Vitis vinifera PFP-BETA (Pyrophosphate--fructose 6-phosphate 1-phosphotransferase subunit beta) [D7TR81]

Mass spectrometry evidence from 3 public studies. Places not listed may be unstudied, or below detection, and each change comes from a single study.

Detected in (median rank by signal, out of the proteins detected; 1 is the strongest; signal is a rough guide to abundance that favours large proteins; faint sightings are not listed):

  berry mesocarp [rank 180 of 1400 (1 study)]
  berry skin [rank 320 of 1000 (1 study)]
  berry skin (Vitis vinifera with Vitis berlandieri with Vitis riparia) [rank 340 of 1000 (1 study)]
  berry skin (Vitis vinifera with Vitis labrusca) [rank 310 of 820 (1 study)]
  leaf petiole (Vitis vinifera with Grapevine red blotch virus) [rank 940 of 4000 (1 study)]
  leaf (Vitis vinifera with Grapevine red blotch virus) [rank 1100 of 3000 (1 study)]
  leaf petiole [rank 1400 of 3900 (1 study)]
  young leaf (Vitis vinifera with Grapevine red blotch virus) [rank 1100 of 2400 (1 study)]
  young leaf [rank 1100 of 2400 (1 study)]
  leaf [rank 1400 of 2900 (1 study)]